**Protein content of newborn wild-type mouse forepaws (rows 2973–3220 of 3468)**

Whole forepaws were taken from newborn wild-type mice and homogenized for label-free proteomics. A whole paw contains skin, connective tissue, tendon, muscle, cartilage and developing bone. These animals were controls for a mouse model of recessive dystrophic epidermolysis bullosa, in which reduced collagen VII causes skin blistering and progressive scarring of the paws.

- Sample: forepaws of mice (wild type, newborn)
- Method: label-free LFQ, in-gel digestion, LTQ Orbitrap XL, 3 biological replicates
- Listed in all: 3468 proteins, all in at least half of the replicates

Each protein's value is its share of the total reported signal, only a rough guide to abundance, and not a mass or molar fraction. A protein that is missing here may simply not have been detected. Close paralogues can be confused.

2973. Osgep (N(6)-L-threonylcarbamoyladenine synthase) — 6.8 ppm
2974. Hat1 (Histone acetyltransferase type B catalytic subunit) — 6.7 ppm
2975. Cldn1 (Claudin-1) — 6.7 ppm
2976. Alg5 (Dolichyl-phosphate beta-glucosyltransferase) — 6.7 ppm
2977. Scrn2 (Secernin-2) — 6.7 ppm
2978. Hspb6 (Heat shock protein beta-6) — 6.7 ppm
2979. Efemp1 (EGF-containing fibulin-like extracellular matrix protein 1) — 6.7 ppm
2980. Itgb3 (Integrin beta-3) — 6.7 ppm
2981. Lgals9 (Galectin-9) — 6.7 ppm
2982. Ap1s1 (AP-1 complex subunit sigma-1A) — 6.7 ppm
2983. Ddx27 (Probable ATP-dependent RNA helicase DDX27) — 6.7 ppm
2984. Fxn (Frataxin, mitochondrial) — 6.7 ppm
2985. Prkaa1 (5'-AMP-activated protein kinase catalytic subunit alpha-1) — 6.7 ppm
2986. Rab12 (Ras-related protein Rab-12) — 6.6 ppm
2987. Auh (Methylglutaconyl-CoA hydratase, mitochondrial) — 6.6 ppm
2988. Echdc2 (Enoyl-CoA hydratase domain-containing protein 2, mitochondrial) — 6.6 ppm
2989. Uck2 (Uridine-cytidine kinase 2) — 6.6 ppm
2990. Vps37c (Vacuolar protein sorting-associated protein 37C) — 6.6 ppm
2991. Nras (GTPase NRas) — 6.6 ppm
2992. Pqbp1 (Polyglutamine-binding protein 1) — 6.6 ppm
2993. Pdk1 ([Pyruvate dehydrogenase (acetyl-transferring)] kinase isozyme 1, mitochondrial) — 6.6 ppm
2994. Shoc2 (Leucine-rich repeat protein SHOC-2) — 6.6 ppm
2995. Polr2e (DNA-directed RNA polymerases I, II, and III subunit RPABC1) — 6.6 ppm
2996. Aamdc (Mth938 domain-containing protein) — 6.6 ppm
2997. Slc12a4 (Solute carrier family 12 member 4) — 6.6 ppm
2998. Clptm1 (Putative lipid scramblase CLPTM1) — 6.5 ppm
2999. Sec62 (Translocation protein SEC62) — 6.5 ppm
3000. Acsl5 (Long-chain-fatty-acid--CoA ligase 5) — 6.5 ppm
3001. Pdpr (Pyruvate dehydrogenase phosphatase regulatory subunit, mitochondrial) — 6.5 ppm
3002. Cfi (Complement factor I) — 6.5 ppm
3003. Rbm26 (RNA-binding protein 26) — 6.5 ppm
3004. Commd7 (COMM domain-containing protein 7) — 6.5 ppm
3005. Cnn1 (Calponin-1) — 6.4 ppm
3006. Creb1 (Cyclic AMP-responsive element-binding protein 1) — 6.4 ppm
3007. Chlsn (Cholesin) — 6.4 ppm
3008. Emilin2 (EMILIN-2) — 6.4 ppm
3009. Mapkapk2 (MAP kinase-activated protein kinase 2) — 6.4 ppm
3010. Napg (Gamma-soluble NSF attachment protein) — 6.4 ppm
3011. Dguok (Deoxyguanosine kinase, mitochondrial) — 6.4 ppm
3012. Ist1 (IST1 homolog) — 6.4 ppm
3013. Akap8 (A-kinase anchor protein 8) — 6.4 ppm
3014. Rfc2 (Replication factor C subunit 2) — 6.4 ppm
3015. Cstf1 (Cleavage stimulation factor subunit 1) — 6.4 ppm
3016. Arglu1 (Arginine and glutamate-rich protein 1) — 6.3 ppm
3017. Tbc1d15 (TBC1 domain family member 15) — 6.3 ppm
3018. Fkbp15 (FK506-binding protein 15) — 6.3 ppm
3019. Tsr1 (Pre-rRNA-processing protein TSR1 homolog) — 6.3 ppm
3020. Kyat1 (Kynurenine--oxoglutarate transaminase 1) — 6.3 ppm
3021. Nol3 (Nucleolar protein 3) — 6.3 ppm
3022. Zfhx3/Zfhx4 (Zinc finger homeobox protein 3) — 6.3 ppm
3023. Gss (Glutathione synthetase) — 6.3 ppm
3024. Exosc6 (Exosome complex component MTR3) — 6.2 ppm
3025. Ppp1r9b (Neurabin-2) — 6.2 ppm
3026. Rab32 (Ras-related protein Rab-32) — 6.2 ppm
3027. Wdr36 (WD repeat domain 36) — 6.2 ppm
3028. Ube2g1 (Ubiquitin-conjugating enzyme E2 G1) — 6.2 ppm
3029. Cmtr1 (Cap-specific mRNA (nucleoside-2'-O-)-methyltransferase 1) — 6.1 ppm
3030. Uros (Uroporphyrinogen-III synthase) — 6.1 ppm
3031. Mrpl23 (Large ribosomal subunit protein uL23m) — 6.1 ppm
3032. Itsn1 (Intersectin-1) — 6.1 ppm
3033. Lemd2 (LEM domain-containing protein 2) — 6.1 ppm
3034. Nherf2 (Na(+)/H(+) exchange regulatory cofactor NHE-RF2) — 6.1 ppm
3035. Synpo (Synaptopodin) — 6.1 ppm
3036. Arl8a (ADP-ribosylation factor-like protein 8A) — 6.1 ppm
3037. Foxk1 (Forkhead box protein K1) — 6.1 ppm
3038. Cfdp1 (Craniofacial development protein 1) — 6.1 ppm
3039. Msi2 (RNA-binding protein Musashi homolog 2) — 6 ppm
3040. Fam83h (Protein FAM83H) — 6 ppm
3041. Vtn (Vitronectin) — 6 ppm
3042. C4b (Complement C4-B) — 6 ppm
3043. Cog2 (Conserved oligomeric Golgi complex subunit 2) — 6 ppm
3044. Htra2 (Serine protease HTRA2, mitochondrial) — 6 ppm
3045. Mad1l1 (Mitotic spindle assembly checkpoint protein MAD1) — 6 ppm
3046. Prpf38a (Pre-mRNA-splicing factor 38A) — 6 ppm
3047. Ssu72 (RNA polymerase II subunit A C-terminal domain phosphatase SSU72) — 5.9 ppm
3048. Commd5 (COMM domain-containing protein 5) — 5.9 ppm
3049. Top3b (DNA topoisomerase 3-beta-1) — 5.9 ppm
3050. Akr1b10 (aldose reductase) — 5.9 ppm
3051. Rras2 (Ras-related protein R-Ras2) — 5.9 ppm
3052. Srgap2 (SLIT-ROBO Rho GTPase-activating protein 2) — 5.9 ppm
3053. Wdr11 (WD repeat-containing protein 11) — 5.9 ppm
3054. Pnkp (Bifunctional polynucleotide phosphatase/kinase) — 5.9 ppm
3055. Ano6 (Anoctamin-6) — 5.9 ppm
3056. Marcksl1 (MARCKS-related protein) — 5.9 ppm
3057. Tp53bp1 (TP53-binding protein 1) — 5.9 ppm
3058. Dpm3 (Dolichol-phosphate mannosyltransferase subunit 3) — 5.9 ppm
3059. Ogfr (Opioid growth factor receptor) — 5.9 ppm
3060. Ptn (Pleiotrophin) — 5.8 ppm
3061. Itgb2 (Integrin beta-2) — 5.8 ppm
3062. Ppp5c (Serine/threonine-protein phosphatase 5) — 5.8 ppm
3063. Rbms2 (RNA-binding motif, single-stranded-interacting protein 2) — 5.8 ppm
3064. Ptgs1 (Prostaglandin G/H synthase 1) — 5.8 ppm
3065. Tor1b (Torsin-1B) — 5.8 ppm
3066. Fap (Prolyl endopeptidase FAP) — 5.8 ppm
3067. Selenoh (Selenoprotein H) — 5.8 ppm
3068. Dhrs7b (Dehydrogenase/reductase SDR family member 7B) — 5.7 ppm
3069. Spryd7 (SPRY domain-containing protein 7) — 5.7 ppm
3070. Apaf1 (Apoptotic protease-activating factor 1) — 5.7 ppm
3071. Tyms (Thymidylate synthase) — 5.7 ppm
3072. Engase (Cytosolic endo-beta-N-acetylglucosaminidase) — 5.7 ppm
3073. Mustn1 (Musculoskeletal embryonic nuclear protein 1) — 5.7 ppm
3074. Srsf4 (Serine/arginine-rich splicing factor 4) — 5.7 ppm
3075. Efr3a (Protein EFR3 homolog A) — 5.7 ppm
3076. Ciao2b (Cytosolic iron-sulfur assembly component 2B) — 5.7 ppm
3077. Slc16a1 (Monocarboxylate transporter 1) — 5.7 ppm
3078. Arid1a (AT-rich interactive domain-containing protein 1A) — 5.7 ppm
3079. Dusp14 (Dual specificity protein phosphatase 14) — 5.7 ppm
3080. Gnpda1 (Glucosamine-6-phosphate deaminase 1) — 5.7 ppm
3081. Ube3c (Ubiquitin-protein ligase E3C) — 5.7 ppm
3082. Podn (Podocan) — 5.7 ppm
3083. Ighv1-18 (Immunoglobulin heavy variable V1-18) — 5.7 ppm
3084. Irf2bp1 (Interferon regulatory factor 2-binding protein 1) — 5.7 ppm
3085. Ptgr2 (Prostaglandin reductase 2) — 5.6 ppm
3086. Gnai1 (Guanine nucleotide-binding protein G(i) subunit alpha-1) — 5.6 ppm
3087. Ccdc93 (Coiled-coil domain-containing protein 93) — 5.6 ppm
3088. Plvap (Plasmalemma vesicle-associated protein) — 5.6 ppm
3089. Plcg1 (1-phosphatidylinositol 4,5-bisphosphate phosphodiesterase gamma-1) — 5.6 ppm
3090. Tmem263 (Transmembrane protein 263) — 5.6 ppm
3091. Exosc2 (Exosome complex component RRP4) — 5.6 ppm
3092. Mrpl4 (Large ribosomal subunit protein uL4m) — 5.6 ppm
3093. Padi2 (Protein-arginine deiminase type-2) — 5.5 ppm
3094. Tprkb (EKC/KEOPS complex subunit Tprkb) — 5.5 ppm
3095. Fkbp5 (Peptidyl-prolyl cis-trans isomerase FKBP5) — 5.5 ppm
3096. Ccdc124 (Coiled-coil domain-containing protein 124) — 5.5 ppm
3097. Cggbp1 (CGG triplet repeat-binding protein 1) — 5.5 ppm
3098. Rap2c (Ras-related protein Rap-2c) — 5.5 ppm
3099. Col16a1 (Collagen alpha-1(XVI) chain) — 5.5 ppm
3100. Cgref1 (Cell growth regulator with EF hand domain protein 1) — 5.5 ppm
3101. Snx18 (Sorting nexin-18) — 5.4 ppm
3102. Ash2l (Set1/Ash2 histone methyltransferase complex subunit ASH2) — 5.4 ppm
3103. Cdc16 (Cell division cycle protein 16 homolog) — 5.4 ppm
3104. Olfml3 (Olfactomedin-like protein 3) — 5.4 ppm
3105. Krt35 (Keratin, type I cuticular Ha5) — 5.4 ppm
3106. Irgm1 (Immunity-related GTPase family M protein 1) — 5.4 ppm
3107. Tubgcp2 (Gamma-tubulin complex component 2) — 5.4 ppm
3108. Gfm1 (Elongation factor G, mitochondrial) — 5.4 ppm
3109. Rasa1 (Ras GTPase-activating protein 1) — 5.4 ppm
3110. Ncapg (Non-SMC condensin I complex, subunit G) — 5.4 ppm
3111. Rbm10 (RNA-binding protein 10) — 5.4 ppm
3112. Steap3 (Metalloreductase STEAP3) — 5.4 ppm
3113. Rp2 (Protein XRP2) — 5.4 ppm
3114. Rbpms (RNA-binding protein with multiple splicing) — 5.3 ppm
3115. Nup43 (Nucleoporin Nup43) — 5.3 ppm
3116. Coq8a (Atypical kinase COQ8A, mitochondrial) — 5.3 ppm
3117. Krt82 (Keratin, type II cuticular Hb2) — 5.3 ppm
3118. Ppme1 (Protein phosphatase methylesterase 1) — 5.3 ppm
3119. Cnot7 (CCR4-NOT transcription complex subunit 7) — 5.3 ppm
3120. Vwf (von Willebrand factor) — 5.3 ppm
3121. Klc3 (Kinesin light chain 3) — 5.3 ppm
3122. Mrps2 (Small ribosomal subunit protein uS2m) — 5.3 ppm
3123. Far2 (Fatty acyl-CoA reductase 2) — 5.2 ppm
3124. Dtd2 (D-aminoacyl-tRNA deacylase 2) — 5.2 ppm
3125. Rpl7l1 (Large ribosomal subunit protein uL30-like 1) — 5.2 ppm
3126. Sparcl1 (SPARC-like protein 1) — 5.2 ppm
3127. Gosr1 (Golgi SNAP receptor complex member 1) — 5.2 ppm
3128. Leo1 (RNA polymerase-associated protein LEO1) — 5.2 ppm
3129. Nudt4 (Diphosphoinositol polyphosphate phosphohydrolase 2) — 5.1 ppm
3130. Sh3bgr (SH3 domain-binding glutamic acid-rich protein) — 5.1 ppm
3131. Ppp1r10 (Serine/threonine-protein phosphatase 1 regulatory subunit 10) — 5.1 ppm
3132. Fyttd1 (UAP56-interacting factor) — 5.1 ppm
3133. Arhgap17 (Rho GTPase-activating protein 17) — 5.1 ppm
3134. Phldb1 (Pleckstrin homology-like domain family B member 1) — 5.1 ppm
3135. Hrg (Histidine-rich glycoprotein) — 5.1 ppm
3136. Ccdc134 (Coiled-coil domain-containing protein 134) — 5.1 ppm
3137. Atp6v0c (V-type proton ATPase 16 kDa proteolipid subunit c) — 5.1 ppm
3138. Ubap2 (Ubiquitin-associated protein 2) — 5.1 ppm
3139. Slc29a1 (Equilibrative nucleoside transporter 1) — 5.1 ppm
3140. Apoa2 (Apolipoprotein A-II) — 5.1 ppm
3141. Mmp14 (Matrix metalloproteinase-14) — 5 ppm
3142. Rrp12 (RRP12-like protein) — 5 ppm
3143. Timm17b (Mitochondrial import inner membrane translocase subunit Tim17-B) — 5 ppm
3144. Vps53 (Vacuolar protein sorting-associated protein 53 homolog) — 5 ppm
3145. Htatsf1 (17S U2 SnRNP complex component HTATSF1) — 5 ppm
3146. Tceal7 (Transcription elongation factor A protein-like 7) — 5 ppm
3147. Cbr4 (3-oxoacyl-[acyl-carrier-protein] reductase) — 5 ppm
3148. Jak1 (Tyrosine-protein kinase JAK1) — 5 ppm
3149. Prrc2c (Protein PRRC2C) — 5 ppm
3150. Vps4a (Vacuolar protein sorting-associated protein 4A) — 5 ppm
3151. Zbtb8os (Protein archease) — 5 ppm
3152. Gadd45gip1 (Large ribosomal subunit protein mL64) — 5 ppm
3153. Pter (N-acetyltaurine hydrolase) — 4.9 ppm
3154. Mmp9 (Matrix metalloproteinase-9) — 4.9 ppm
3155. Cap2 (Adenylyl cyclase-associated protein 2) — 4.9 ppm
3156. Pam16 (Mitochondrial import inner membrane translocase subunit TIM16) — 4.9 ppm
3157. Smarca2 (SWI/SNF-related matrix-associated actin-dependent regulator of chromatin subfamily A member 2) — 4.9 ppm
3158. Smap2 (Stromal membrane-associated protein 2) — 4.9 ppm
3159. Clca2 — 4.9 ppm
3160. Exoc1 (Exocyst complex component 1) — 4.9 ppm
3161. Rgs10 (Regulator of G-protein signaling 10) — 4.9 ppm
3162. Abca9 (ATP-binding cassette sub-family A member 9) — 4.8 ppm
3163. Poglut2 (Protein O-glucosyltransferase 2) — 4.8 ppm
3164. Sorcs2 (VPS10 domain-containing receptor SorCS2) — 4.8 ppm
3165. Cox4i2 (Cytochrome c oxidase subunit 4 isoform 2, mitochondrial) — 4.8 ppm
3166. Mob2 (MOB kinase activator 2) — 4.8 ppm
3167. Hmcn1 (Hemicentin-1) — 4.8 ppm
3168. Dera (Deoxyribose-phosphate aldolase) — 4.8 ppm
3169. Sltm (SAFB-like transcription modulator) — 4.8 ppm
3170. Epcam (Epithelial cell adhesion molecule) — 4.8 ppm
3171. Mdk (Midkine) — 4.7 ppm
3172. Ctdsp1/Ctdspl (Carboxy-terminal domain RNA polymerase II polypeptide A small phosphatase 1) — 4.7 ppm
3173. Ralgapb (Ral GTPase-activating protein subunit beta) — 4.7 ppm
3174. Grk2/Grk3 (Beta-adrenergic receptor kinase 1) — 4.7 ppm
3175. Hmgcs2 (Hydroxymethylglutaryl-CoA synthase, mitochondrial) — 4.7 ppm
3176. Use1 (Vesicle transport protein USE1) — 4.7 ppm
3177. Gstt1 (Glutathione S-transferase theta-1) — 4.7 ppm
3178. Slc25a22 (Mitochondrial glutamate carrier 1) — 4.7 ppm
3179. Fahd1 (Oxaloacetate tautomerase FAHD1, mitochondrial) — 4.7 ppm
3180. Sntb1 (Beta-1-syntrophin) — 4.7 ppm
3181. Ca1 (Carbonic anhydrase 1) — 4.7 ppm
3182. Mrpl50 (Large ribosomal subunit protein mL50) — 4.7 ppm
3183. Slc12a2 (Solute carrier family 12 member 2) — 4.6 ppm
3184. Vps13c (Intermembrane lipid transfer protein VPS13C) — 4.6 ppm
3185. Coa3 (Cytochrome c oxidase assembly factor 3 homolog, mitochondrial) — 4.6 ppm
3186. Dnajc7 (DnaJ homolog subfamily C member 7) — 4.6 ppm
3187. Clybl (Citramalyl-CoA lyase, mitochondrial) — 4.5 ppm
3188. Nubp2 (Cytosolic Fe-S cluster assembly factor NUBP2) — 4.5 ppm
3189. Map4k5 (Mitogen-activated protein kinase kinase kinase kinase 5) — 4.5 ppm
3190. Vamp4 (Vesicle-associated membrane protein 4) — 4.5 ppm
3191. Rpp30 (Ribonuclease P protein subunit p30) — 4.5 ppm
3192. Casp6 (Caspase-6) — 4.5 ppm
3193. As3mt (Arsenite methyltransferase) — 4.5 ppm
3194. Safb2 (Scaffold attachment factor B2) — 4.5 ppm
3195. Mrpl58 (Large ribosomal subunit protein mL62) — 4.4 ppm
3196. Dock11 (Dedicator of cytokinesis protein 11) — 4.4 ppm
3197. Pex19 (Peroxisomal biogenesis factor 19) — 4.4 ppm
3198. Mrps23 (Small ribosomal subunit protein mS23) — 4.4 ppm
3199. Loxl4 (Lysyl oxidase homolog 4) — 4.4 ppm
3200. Cdh11 (Cadherin-11) — 4.3 ppm
3201. Stxbp1 (Syntaxin-binding protein 1) — 4.3 ppm
3202. Dcaf7 (DDB1- and CUL4-associated factor 7) — 4.3 ppm
3203. Psmg3 (Proteasome assembly chaperone 3) — 4.3 ppm
3204. Atp6v1c2 (V-type proton ATPase subunit C 2) — 4.3 ppm
3205. Cog4 (Conserved oligomeric Golgi complex subunit 4) — 4.3 ppm
3206. Gtf3c1 (General transcription factor 3C polypeptide 1) — 4.2 ppm
3207. Shtn1 (Shootin-1) — 4.2 ppm
3208. Kdelr3 (ER lumen protein-retaining receptor 3) — 4.2 ppm
3209. Nek9 (Serine/threonine-protein kinase Nek9) — 4.2 ppm
3210. Llgl1 (Lethal(2) giant larvae protein homolog 1) — 4.2 ppm
3211. Mark2/Mark3 (Serine/threonine-protein kinase MARK2) — 4.1 ppm
3212. Crym (Ketimine reductase mu-crystallin) — 4.1 ppm
3213. Appl2 (DCC-interacting protein 13-beta) — 4.1 ppm
3214. Rab34 (Ras-related protein Rab-34) — 4.1 ppm
3215. Ncbp3 (Nuclear cap-binding protein subunit 3) — 4.1 ppm
3216. Camk1 (Calcium/calmodulin-dependent protein kinase type 1) — 4 ppm
3217. Sdcbp (Syntenin-1) — 4 ppm
3218. 2310079G19Rik (Keratin-associated protein) — 4 ppm
3219. Pdcd11 (Protein RRP5 homolog) — 4 ppm
3220. Krtap13-22 (Keratin-associated protein) — 4 ppm